# Schizosaccharomyces pombe SPCC14G10.04 (Uncharacterized protein C14G10.04) [O74417]

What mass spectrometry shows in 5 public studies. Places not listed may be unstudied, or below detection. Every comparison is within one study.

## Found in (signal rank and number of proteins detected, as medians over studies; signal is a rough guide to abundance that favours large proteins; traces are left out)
cultured cells; rank 1000 of 2400 (3 studies, 850 to 1100)

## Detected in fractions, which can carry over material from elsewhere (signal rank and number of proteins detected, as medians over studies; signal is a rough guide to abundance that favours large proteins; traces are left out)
cultured cells, culture medium; rank 150 of 2800 (1 study)

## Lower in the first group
phosphate-free medium for 24 h vs before starvation, in Schizosaccharomyces pombe whole-cell lysates: 1.4×
phosphate starvation for 12 h vs phosphate-replete medium, in culture medium of Schizosaccharomyces pombe cells grown in defined synthetic medium for 12 h: 2.1× (n=3)